== Lipid changes in human Huh7 hepatocellular carcinoma cells after romidepsin treatment ==

Huh7 liver cancer cells were treated for 24 hours with a low dose of romidepsin and compared with untreated cells by positive-mode reversed-phase LC-MS lipidomics. Romidepsin is a natural depsipeptide that inhibits class I histone deacetylases, altering chromatin acetylation and gene expression, including expression of lipid metabolic enzymes.

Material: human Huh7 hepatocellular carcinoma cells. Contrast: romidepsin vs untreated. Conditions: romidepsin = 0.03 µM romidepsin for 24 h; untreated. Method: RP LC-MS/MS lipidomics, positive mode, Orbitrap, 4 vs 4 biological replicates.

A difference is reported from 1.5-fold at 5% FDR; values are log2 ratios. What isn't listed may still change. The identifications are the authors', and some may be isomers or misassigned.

Of 35 compounds tested, 3 were higher and 3 lower in “romidepsin” than in “untreated”.

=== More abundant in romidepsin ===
Compound	Log2 fold change	q
Hex3Cer 18:1;O2/16:0	+6.5	2e-06
LPC 20:0	+1.2	0.006
TG 18:1_22:6_22:6	+1.1	0.03

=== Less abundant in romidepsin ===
Metabolite	Log2 fold change	q
TG 16:1_16:1_18:2	-1.7	0.006
HexCer 18:0;O2/22:0	-1.4	0.006
HexCer 18:0;O2/16:0	-1.4	0.006

The strongest change is a glycosphingolipid, Hex3Cer 18:1;O2/16:0, which rises from a level near the detection limit, so its fold is large and imprecise. In contrast, two hexosylceramides with a saturated (dihydro, 18:0;O2) sphingoid base fall.